# MMP0500, Iron-sulfur flavoprotein-related in Methanococcus maripaludis

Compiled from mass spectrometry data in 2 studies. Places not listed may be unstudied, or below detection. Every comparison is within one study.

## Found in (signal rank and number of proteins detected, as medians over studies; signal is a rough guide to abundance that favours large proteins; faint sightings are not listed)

- cultured cells; rank 540 of 1200 (2 studies, 510 to 570)
- cultured cells (Methanococcus maripaludis with Desulfovibrio vulgaris); rank 1300 of 3000 (1 study)

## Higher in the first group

- syntrophic coculture of Methanococcus maripaludis and Desulfovibrio vulgaris | HR2 coculture sample 300 vs ancestral coculture | 31x (n=5)
- syntrophic coculture of Methanococcus maripaludis and Desulfovibrio vulgaris | HR2 coculture sample 1000 vs ancestral coculture | 30x (n=5)